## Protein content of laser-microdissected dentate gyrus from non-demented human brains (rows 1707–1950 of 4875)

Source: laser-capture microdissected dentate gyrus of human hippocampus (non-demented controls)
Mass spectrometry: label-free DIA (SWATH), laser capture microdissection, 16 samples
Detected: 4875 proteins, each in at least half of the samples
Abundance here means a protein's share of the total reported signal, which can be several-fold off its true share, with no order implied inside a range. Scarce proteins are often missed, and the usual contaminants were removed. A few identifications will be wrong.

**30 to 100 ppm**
AARSD1
ABCE1
ACAD8
ACAD9
ACOT1
ADAM22
ADARB1
AGPAT3
AKAP9
ANKFY1
APOOL
APP
ARHGEF11
ARHGEF6
ARHGEF9
ARID1A
ARL2
ARMC1
ARMCX3
ARSB
ATAD1
ATXN2L
BBOX1
BPNT1
CAPZA1
CAT
CBS
CBX3
CCDC47
CCDC92
CDH2
CHD3/CHD4/CHD5
CHMP3
CKM
CLASP1
CLIC4
CLSTN1
CLUH
CLVS2
CNPY2
CPEB4
CPSF1
CPSF3
CUL1
CUL4B
CYB5R1
CZIB
DAB1
DAD1
DDX23
DDX46
DEK
DIABLO
DMTN
DMXL2
DR1
DRAP1
DST
EDIL3
EIF2B5
EIF2S3
EIF3G
EIF4E
EIF4G3
EMC10
EMC2
ETFDH
EXOC4
FBXO3
FIP1L1
FIS1
FUBP3
G6PD
GAPVD1
GAR1
GART
GAS7
GCLM
GLRX
GMPPB
GORASP2
GSTM5
GUCY1B1
HCFC1
HDHD3
HERC4
HIBADH
HPCAL1
IAH1
ILVBL
IMPDH2
ITGB1
KHDRBS2
KIF13B
KIF21A
KIF21B
LAMP5
LAMTOR1
LIN7A
LNPEP
LNPK
LRRC40
LSM14B
LSM3
MADD
MAP7D1
MARCKS
MBLAC2
MEST
MFSD4A
MMUT
MOB1B/MOB1A
MON2
MPC2
MT-ND5
MTA2
MTCL3
MTPN
MYLK
MYO18A
NAA15
NAE1
NAT10
NCKIPSD
NCSTN
NDUFA12
NEMF
NEO1
NGEF
NIF3L1
NPLOC4
NQO1
NSUN2
NUCB2
NUDC
NUDT5
NUMA1
NUP160
NUP98
OSBPL2
PACS1
PACSIN2
PAPSS1
PCDH1
PCYT1A
PDK3
PGAM5
PGRMC2
PIP4K2B
PIP5K1C
PPFIA3
PPIL1
PPP1R8
PPP2R5B
PPP2R5C
PPP2R5E
PRPS1
PSMB4
PTCD3
PTK2
PTPN1
PUM1
RAB12
RAB21
RABGGTA
RABL6
RAE1
RAP1GAP2
RAPGEF2
RASAL1
RBM12
RDH14
RECQL
ROGDI
RPA3
RPL38
RPS24
RPS6KA2
RSL1D1
S100A13
SCAF4/SCAF8
SCFD1
SEPTIN10
SH3GL3
SHFL
SLC25A1
SLC25A23
SLC30A3
SLC41A3
SLC4A10
SLK
SMAD3/SMAD2
SMARCA2
SMCHD1
SNTB1
SNX1
SNX6
SORBS1
SPCS2
SPECC1
SPON1
SPRYD4
SRGAP3
SRP68
SRP72
SRPK2
SRPRA
SRSF10
STAM
STAT1
STRN
SURF4
TBC1D17
TCF25
THEM6
THOP1
TIAM1
TIMM44
TIPRL
TM7SF2
TMEM97
TOM1
TOMM34
TPD52L2
TRIM9
TRNT1
TSFM
TST
TWF1
TXNDC12
UBA3
UBE2O
UBQLN2
UFD1
VAT1L
VCL
VPS53
VTI1B
WDR5
WDR7
WIPI2
YLPM1
ZMPSTE24
ZNF326